etfB, Electron transfer flavoprotein subunit beta in Mycobacterium tuberculosis

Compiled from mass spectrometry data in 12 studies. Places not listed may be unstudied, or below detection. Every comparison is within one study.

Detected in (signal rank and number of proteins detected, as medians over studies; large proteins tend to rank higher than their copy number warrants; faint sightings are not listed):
- cultured cells  rank 69 of 2000 (11 studies, middle half 36 to 140)

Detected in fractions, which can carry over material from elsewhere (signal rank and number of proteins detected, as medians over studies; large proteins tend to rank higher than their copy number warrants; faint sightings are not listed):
- cultured cells, culture medium  rank 45 of 760 (2 studies, 30 to 60)

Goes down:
- culture filtrate of Mycobacterium tuberculosis clinical isolate S169 cultures; acid stress pH 4.5 vs pH 6.5: 2.2× (n=3)